== Schizosaccharomyces pombe tim8, Mitochondrial import inner membrane translocase subunit tim8 ==

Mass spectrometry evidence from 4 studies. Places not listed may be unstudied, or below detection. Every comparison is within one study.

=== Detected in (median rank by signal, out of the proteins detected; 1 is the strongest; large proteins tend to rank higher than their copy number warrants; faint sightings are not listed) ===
cultured cells: no. 1200 of 2400 (3 studies, 620 to 1200)

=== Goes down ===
fission yeast p41-nmt1:slp1 cells grown in EMM | thiamine (4 h, slp1 repression) vs 0 h | 1.6-fold (n=4)
fission yeast p41-nmt1:slp1 cells grown in EMM | thiamine (6 h, slp1 repression) vs 0 h | 1.8-fold (n=4)
culture medium of Schizosaccharomyces pombe cells grown in defined synthetic medium for 12 h | phosphate starvation for 12 h vs phosphate-replete medium | 2.6-fold (n=3)